# LRRC40 – Leucine rich repeat containing 40 in Bos taurus

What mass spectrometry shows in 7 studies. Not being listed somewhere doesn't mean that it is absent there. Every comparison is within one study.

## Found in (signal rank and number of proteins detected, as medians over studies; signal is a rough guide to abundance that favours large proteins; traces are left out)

  granulosa cells | #1400 of 4100 (1 study)
  MDBK cells (Bos taurus with Caprine alphaherpesvirus 1) | #1300 of 3100 (1 study)
  MDBK cells | #1300 of 3100 (1 study)
  myoblasts | #1700 of 4800 (1 study)
  kidney | #2400 of 5200 (1 study)
  arcuate nucleus | #2300 of 4300 (1 study)
  submandibular gland | #2100 of 3100 (1 study)

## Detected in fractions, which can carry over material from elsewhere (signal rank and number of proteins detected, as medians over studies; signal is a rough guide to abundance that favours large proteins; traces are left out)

  lens cortex, insoluble fraction | #130 of 1200 (1 study)

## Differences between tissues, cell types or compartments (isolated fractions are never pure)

  outer cortex region 2 vs inner cortex — insoluble fraction of lens cortex fiber cells from bovine lenses — 19x higher (n=4)